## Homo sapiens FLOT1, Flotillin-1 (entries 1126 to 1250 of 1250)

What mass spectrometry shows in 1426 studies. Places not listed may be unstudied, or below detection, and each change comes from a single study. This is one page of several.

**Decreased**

* acetaminophen plus interleukin-6 vs interleukin-6 alone, in human HepG2 hepatoma cells: 2× (n=3)
* 25 µM mitragynine (24 h) vs DMSO vehicle, in human HT-29 colorectal adenocarcinoma cells: 2× (n=5)
* 50 µM mitragynine (24 h) vs DMSO vehicle, in human HT-29 colorectal adenocarcinoma cells: 1.7× (n=5)
* iPSC 201B7 vs parental dermal fibroblasts, in human induced pluripotent stem cells 201B7 vs human dermal fibroblasts HDF1388 in culture: 1.5× (n=3)
* passage 0 vs day 17 of differentiation, in human induced pluripotent stem cells differentiated into keratinocytes in culture: 1.6× (n=5)
* apical-out suspension culture vs Matrigel culture, both in differentiation medium for 6 days, in human jejunal enteroids derived from adult stem cells: 1.6× (n=4)
* chronic BRAF-inhibitor resistant vs parental, both DMSO-treated, in human K029A melanoma cells: 2.1× (n=3)
* ATP6V1E1 knockdown vs non-targeting control, in lysosomes isolated by Lyso-IP from human K562 CRISPRi cells (total lysosomal extract): 1.3× (n=3)
* day 34 vs day 22 of differentiation, in kidney organoids differentiated from human induced pluripotent stem cells: 1.6× (n=3)
* differentiation day 3 (72 h) vs proliferating myoblasts (day -1), in immortalized human KM155C25 skeletal muscle satellite cells: 1.4× (n=3)
* differentiation day 4 (96 h) vs proliferating myoblasts (day -1), in immortalized human KM155C25 skeletal muscle satellite cells: 1.5× (n=3)
* CL1-5 cell line vs CL1-0 cell line, in membrane proteins from human lung adenocarcinoma cell lines: 2× (n=3)
* M1 macrophages vs monocytes, in monocyte-derived myeloid cells from healthy human blood donors vs monocytes from healthy human blood donors: 1.6× (n=3)
* M2 macrophages vs monocytes, in monocyte-derived myeloid cells from healthy human blood donors vs monocytes from healthy human blood donors: 2.3× (n=3)
* hydroxychloroquine vs water control, in human MIA PaCa-2 pancreatic cancer cells: 1.8× (n=3)
* IGF1 supplementation vs none, day 3 of differentiation, in primary human myotubes differentiated in culture from skeletal muscle myoblasts in serum-free medium: 1.9× (n=4)
* IGF1 supplementation vs none, day 7 of differentiation, in primary human myotubes differentiated in culture from skeletal muscle myoblasts in serum-free medium: 1.9× (n=4)
* IGF1 supplementation vs none, day 8 of differentiation, in primary human myotubes differentiated in culture from skeletal muscle myoblasts in serum-free medium: 1.6× (n=4)
* IGF1 supplementation vs none, day 9 of differentiation, in primary human myotubes differentiated in culture from skeletal muscle myoblasts in serum-free medium: 1.6× (n=4)
* IGF1 supplementation vs none, day 10 of differentiation, in primary human myotubes differentiated in culture from skeletal muscle myoblasts in serum-free medium: 1.6× (n=4)
* day 59 duct-like organoids vs day 13 pancreatic progenitors, in pancreatic cells differentiated in vitro from human embryonic stem cell line HUES8: 1.4× (n=3)
* 10 µM TBBPS vs DMSO (4 days), in in vitro differentiated human SGBS adipocytes: 1.5× (n=4)
* 50 nM IMP1088 for 18 h vs DMSO, in membrane protein fraction (Triton X-114 detergent phase) of human SHEP21N neuroblastoma cells: 1.5× (n=3)
* 10-fold excess cysteine vs complete medium (24 h), in human SKBR3 cells: 2.3× (n=3)
* ELX/TEZ/IVA treatment vs baseline before treatment, in sputum of people with cystic fibrosis: 1.5× (n=23)
* TBXT-inhibiting DARPin D4 vs control DARPin E3_5, both with non-targeting sgRNA, in human UM-Chor1 chordoma cells expressing Cas9: 2.2× (n=3)
* TBXT-inhibiting DARPin D4 vs control DARPin E3_5, both with IGFBP3 knockout, in human UM-Chor1 chordoma cells expressing Cas9: 1.7× (n=3)

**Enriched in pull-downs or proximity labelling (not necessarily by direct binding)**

* TMEM192-HA Lyso-IP of wild type cells vs cells without HA tag, in anti-HA Lyso-IP from human ARPE19 cells: 3.1× (n=4)
* biotin vs no biotin in MyrPalm-BirA* cells, in streptavidin pull-downs from sucrose-gradient fractions of human cells expressing MyrPalm-BirA*: quantified only in MyrPalm plus biotin (n=3)
* MyrPalm-BirA* with biotin vs non-targeted BirA*, in streptavidin pull-downs from sucrose-gradient fractions of human cells expressing MyrPalm-BirA* vs streptavidin pull-downs from sucrose-gradient fractions of human cells expressing BirA*: quantified only in MyrPalm plus biotin (n=2)
* PHB2-BirA*-Flag pull-down vs BirA*-Flag alone, in streptavidin pull-downs from human cultured cells expressing BirA*-Flag fusions: 39× (n=3)
* ATP5A pull-down vs mitochondrial-targeted control, empty vector, DMSO, in streptavidin pull-downs of mitochondrial fractions from human cultured cells expressing TurboID (BF) fusions: 2.3× (n=3)
* UXT BioID vs EGFP BioID, starvation, in streptavidin pull-downs of BioID-labelled proteins from human Flp-In T-REx 293 cells: 2.2× (n=3)
* CD47 pull-down vs control vector, in anti-HA pull-downs from human glioblastoma cells: 8× (n=3)
* HA lysosome IP vs FLAG control IP, both DMSO-treated, in lysosome immunoprecipitates (LysoIP, HA-tagged) from patient-derived glioblastoma stem-like cells vs FLAG-tag control immunoprecipitates from patient-derived glioblastoma stem-like cells: 15× (n=4)
* HA lysosome IP vs FLAG control IP, both mepazine-treated, in lysosome immunoprecipitates (LysoIP, HA-tagged) from patient-derived glioblastoma stem-like cells vs FLAG-tag control immunoprecipitates from patient-derived glioblastoma stem-like cells: 26× (n=4)
* IQGAP3 promoter region 1 DNA pull-down vs control pull-down, in biotinylated DNA pull-downs from nuclear extracts of human glioblastoma stem cells: 5.8× (n=2)
* IQGAP3 promoter region 2 DNA pull-down vs control pull-down, in biotinylated DNA pull-downs from nuclear extracts of human glioblastoma stem cells: 5.5× (n=2)
* RPN11-biotin pull-down vs untagged wild-type control, not crosslinked, in streptavidin pull-downs from human HCT116 cells: quantified only in RPN11 bait (n=2)
* E326K GCase pull-down vs empty vector control, in anti-FLAG pull-downs from human Flp-In T-REx HEK293 cells inducibly expressing V5-FLAG-tagged GCase or empty vector: 5.3× (n=2)
* TMEM192-3xHA vs TMEM192-2xFLAG IP, in parental cells, in lysosome immunoprecipitations from human 293T cells expressing tagged TMEM192: 64× (n=4)
* TMEM192-3xHA vs TMEM192-2xFLAG IP, in TECPR2 mutant cells, in lysosome immunoprecipitations from human 293T cells expressing tagged TMEM192: 58× (n=4)
* miniTurbo-CSNK1G1 (30 min biotin) vs miniTurbo-V5 alone (60 min biotin), in streptavidin pull-downs from human HEK293T cells: quantified only in CK1γ1 bait (n=3)
* miniTurbo-CSNK1G3 (30 min biotin) vs miniTurbo-V5 alone (60 min biotin), in streptavidin pull-downs from human HEK293T cells: quantified only in CK1γ3 bait (n=3)
* with hydroxylamine vs without hydroxylamine, in acyl-biotin exchange pull-downs from human HEK293T cells: 77× (n=2)
* alk-16 labelling vs DMSO, both hydroxylamine eluted, in click chemistry streptavidin pull-downs (hydroxylamine eluted) from human HEK293T cells: quantified only in alk-16 (n=3)
* lysosomal APEX2 (LAMP1) vs cytosolic APEX2 (NES), in streptavidin pull-downs of APEX2-biotinylated proteins from human HEK293T cells: 18× (n=3)
* late endosome/lysosome APEX2 (LAMTOR1) vs cytosolic APEX2 (NES), in streptavidin pull-downs of APEX2-biotinylated proteins from human HEK293T cells: 2.3× (n=3)
* TurboID::SQSTM1 pull-down vs TurboID alone, in streptavidin pull-downs of biotinylated proteins from human HEK-293T cells transduced with lentiviral constructs: 3.3× (n=4)
* BirA-alpha-catenin pull-down vs BirA empty vector, in streptavidin pull-downs from human HLF hepatocellular carcinoma cells expressing doxycycline-induced BirA-tagged proteins: quantified only in BirA-CTNNA1 (n=3)
* anti-AAK1 IP from wild-type vs AAK1 knockout cells, in anti-AAK1 immunoprecipitates from human hTERT RPE1 cells: 4.6× (n=4)
* anti-GATA4 pull-down from wild-type vs GATA4-knockout cells, in anti-GATA4 pull-downs from nuclear extracts of human iPSC-derived cardiac progenitors: 30× (n=3)
* StcE E447D pull-down vs unenriched lysate, in StcE E447D mucin pull-downs from human K562 leukemia cell lysate vs human K562 leukemia cell lysate: 61× (n=3)
* 3D spheroids (tumor-initiating cell enriched) vs 2D culture, in human L3.6pl pancreatic cancer cells: 1.8× (n=2)
* 3D spheroids (tumor-initiating cell enriched) vs 2D culture, in human L3.6sl pancreatic cancer cells: 1.6× (n=2)
* NDP52 IP vs control IP, both irradiated, in human Group 3 medulloblastoma cells: 2.3× (n=3)
* TYK2-TurboID vs TurboID-GFP-NES, no IFN-α2, in streptavidin pull-downs of biotinylated proteins from human MRC-5/hTERT lung fibroblasts expressing TurboID fusions: 3.7× (n=3)
* TYK2-TurboID vs TurboID-GFP-NES, both with IFN-α2 for 20 min, in streptavidin pull-downs of biotinylated proteins from human MRC-5/hTERT lung fibroblasts expressing TurboID fusions: 4.4× (n=3)
* TYK2-TurboID vs TurboID-GFP-NES, both with IFN-α2 for 120 min, in streptavidin pull-downs of biotinylated proteins from human MRC-5/hTERT lung fibroblasts expressing TurboID fusions: 6.7× (n=3)
* MFN2 pull-down vs IgG control pull-down, in wild-type cells, in anti-MFN2 immunoprecipitations from human MShef11 embryonic stem cells vs anti-IgG control immunoprecipitations from human MShef11 embryonic stem cells: 3.3× (n=3)
* LAMTOR1-GFP pull-down vs GFP alone, in USP32 wild-type cells, in GFP-Trap pull-downs from transfected human RPE-1 cells: 2.1× (n=3)
* HA-Ub-PA probe pull-down vs no-probe control, in anti-HA pull-downs from human SH-SY5Y neuroblastoma cell lysates: 2.2× (n=2)
* HA-Ub-PA probe pull-down vs no-probe control, in anti-HA pull-downs from human SH-SY5Y neuroblastoma cell lysates: quantified only in probe, DMSO (n=2)
* StcE E447D pull-down vs unenriched lysate, in StcE E447D mucin pull-downs from human SK-BR-3 breast cancer cell lysate vs human SK-BR-3 breast cancer cell lysate: 19× (n=3)
* NS2B BioID vs negative control, in BioID proximity-labelled proteins from human T-REx HEK293 cells: 5.7× (n=4)
* surface-biotinylated capture vs control capture, normoxia, in streptavidin pull-downs from human U87MG glioma cells: quantified only in Surface normoxia (n=3)
* surface-biotinylated capture vs control capture, hypoxia, in streptavidin pull-downs from human U87MG glioma cells: quantified only in Surface hypoxia (n=3)
* endocytosed biotinylated capture vs control capture, normoxia, in streptavidin pull-downs from human U87MG glioma cells: quantified only in Endocytosed normoxia (n=3)
* endocytosed biotinylated capture vs control capture, hypoxia, in streptavidin pull-downs from human U87MG glioma cells: quantified only in Endocytosed hypoxia (n=3)
* Cav-1 pull-down vs IgG isotype control pull-down, in anti-Cav-1 pull-downs from human XG-21 myeloma cells vs anti-IgG isotype control pull-downs from human XG-21 myeloma cells: 3.1× (n=5)

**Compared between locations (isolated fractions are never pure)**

* embryonal carcinoma cells vs foreskin fibroblasts, in Homo sapiens: 4.7× lower (n=3)
* late vs early endosomes, infected without amphotericin B, in Homo sapiens A549 cells: 2.1× higher (n=3)
* adipocyte-fraction EVs vs stromal vascular fraction EVs, in Homo sapiens extracellular vesicles: 3× higher (n=11)
* primary adipocytes vs stromal vascular fraction, in Homo sapiens: 1.6× lower (n=7)
* density fraction 7 (mitochondria-enriched EVs) vs fraction 4 (endo-lysosomal-enriched EVs), in extracellular vesicles isolated by density gradient from postmortem brain tissue of individuals with Alzheimer's disease: 1.9× lower (n=8)
* P2 subpopulation vs unfractionated bulk sEVs, in Homo sapiens cardiac progenitor cells extracellular vesicles: 6.5× higher (n=4)
* P1 vs P2 subpopulation, in small extracellular vesicles from human cardiac progenitor cell cultures, SEC-separated: 4.8× lower (n=4)
* nucleus vs cytosol, resting cells, in Homo sapiens CD4+ T cells: 2.2× higher (n=3)
* isolated cerebral vessels vs bulk cortical tissue, in cortical brain tissue of healthy adult humans: 2.2× higher (n=4)
* cortical plate vs ventricular zone, in microdissected layers of human developing neocortex: 3.3× lower (n=4, technical repeats)
* nucleus vs cytoplasm in mock-infected cells, in Homo sapiens cultured cells: 25× higher (n=4)
* non-vesicular fraction vs small EVs, in conditioned medium of human DiFi colorectal cancer cells grown in a 3D hollow-fiber bioreactor: quantified only in Small EVs (n=4)
* embryonic stem cells vs foreskin fibroblasts, in Homo sapiens: 2.3× lower (n=3)
* fibroblasts vs embryonic stem cells, in Homo sapiens: 1.9× higher (n=3)
* fibroblastic foci vs IPF alveoli, in laser-capture microdissected formalin-fixed lung tissue from humans: 1.9× lower (n=12)
* fibroblasts vs iPSCs, in Homo sapiens: 1.7× higher (n=3)
* foreskin fibroblasts vs H9 embryonic stem cells, in Homo sapiens: 1.4× higher (n=3)
* foreskin fibroblasts vs HS980 embryonic stem cells, in Homo sapiens: 1.7× higher (n=3)
* nuclear vs cytoplasmic fraction, mock-infected, in Homo sapiens foreskin fibroblasts: 24× higher (n=3)
* plasma membrane vs crude membrane in HBMEC/ciB cells, in Homo sapiens HBMEC/ciB cells: 1.7× higher (n=3)
* plasma membrane vs crude membrane in hCMEC/D3 cells, in Homo sapiens hCMEC/D3 cells: 1.7× higher (n=3)
* HCT116 vs HCT15 cells, both with BSA vehicle, in Homo sapiens: 2× lower (n=6)
* plasma membrane vs whole cell lysate, in Homo sapiens HEK293 cells: 17× higher (n=3)
* nuclear fraction vs cytoplasmic fraction, in Homo sapiens HEK293F cells: 2.2× higher (n=4)
* microsomes vs cell lysate, in human HEK293T cells expressing cleavable epitope-tagged REEP5: 1.6× higher (n=3)
* Huh-7 Lunet hepatoma cells vs HEK293 cells, in Homo sapiens: 2.8× higher (n=4)
* hiPS cells vs HEK293 cells, both carrying inducible KRAB-dCas9, in Homo sapiens: 1.9× higher (n=3)
* 100,000 g pellet vs 10,000 g pellet, in extracellular vesicles from conditioned medium of human Jurkat cells: 1.7× higher (n=3)
* KURAMOCHI vs NIHOVCAR3 cells, in Homo sapiens: 2.7× higher (n=6)
* low-density vs normal-density neutrophils, both from G-CSF-treated donors, in Homo sapiens: 2× lower (n=6)
* MCF-7 vs HEK293 cells, in Homo sapiens: 2.5× lower (n=3)
* MoVes vs small EVs, in extracellular vesicles from human MDA-MB-231 breast cancer cells: 2.6× lower (n=3)
* monocytes vs CD8+ T cells, in Homo sapiens: 2.4× higher (n=4)
* extracellular vesicle fraction vs soluble factor fraction, in serum-free conditioned medium of human MRC5 lung fibroblasts: 7.2× higher (n=5)
* nucleus vs whole cell input, in human neural stem cells: 1.6× higher (n=4)
* nucleus vs cytosol, in human neural stem cells: 1.7× higher (n=4)
* stroma vs tumor epithelium, in Homo sapiens: 4.4× lower (n=15)
* PC3 vs 22RV1 cells, both vehicle controls in full medium, in Homo sapiens: 3.8× higher (n=2)
* large EVs vs small EVs, both from non-demented controls, in Homo sapiens prefrontal cortex: 5.5× higher (n=3, technical repeats)
* regulatory T cells vs conventional CD4+ T cells, in Homo sapiens: 1.8× lower (n=3)
* RS4;11 B-ALL cells vs EBV B lymphoblastoid cells, in Homo sapiens cell surface: 2× lower (n=3)
* SCC-25 cells vs HSC-6 cells, in Homo sapiens: 1.8× lower (n=3)
* small extracellular vesicles vs cell lysate, in human SW480 colorectal cancer cells: 4.2× higher (n=3)
* large extracellular vesicles vs cell lysate, in human SW480 colorectal cancer cells: 4.3× higher (n=3)
* small membrane-bound remnants vs cell lysate, in human SW480 colorectal cancer cells: 2.7× higher (n=3)
* small extracellular vesicles vs cell lysate, in human SW620 colorectal cancer cells: 7.3× higher (n=3)
* large extracellular vesicles vs cell lysate, in human SW620 colorectal cancer cells: 9.8× higher (n=3)
* small membrane-bound remnants vs cell lysate, in human SW620 colorectal cancer cells: 7.2× higher (n=3)
* extruded nanovesicles vs whole cell lysate, in Homo sapiens trophectoderm stem cells: 1.7× higher (n=5)
* extracellular vesicles vs whole cell lysate, in Homo sapiens trophectoderm stem cells: 3× higher (n=6)
* white matter vs cortex in control brain, in laser-microdissected formalin-fixed post-mortem human brain tissue: 1.6× lower (n=3)

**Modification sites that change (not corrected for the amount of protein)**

* S385 phosphorylation (O75955): DYRK1B-SFB overexpression (doxycycline, 36 h) vs DYRK1B control line, in human RPE1 epithelial cells: 3× lower (n=2)
* Y203 phosphorylation (O75955): 10% serum (10 min) vs untreated, in human cardiac myocytes (HCM) in culture: 6.4× lower (n=4)
* Y203 phosphorylation (O75955): regorafenib, selumetinib, vemurafenib and GDC-0994 combination vs vehicle, in human SW620 colorectal carcinoma cells: 1.9× higher (n=2)
* Y223 phosphorylation (O75955): imatinib-resistant ImR vs parental K562, both drug-free, in human K562 chronic myeloid leukemia cells and their imatinib-resistant derivative ImR: 2.1× higher (n=4)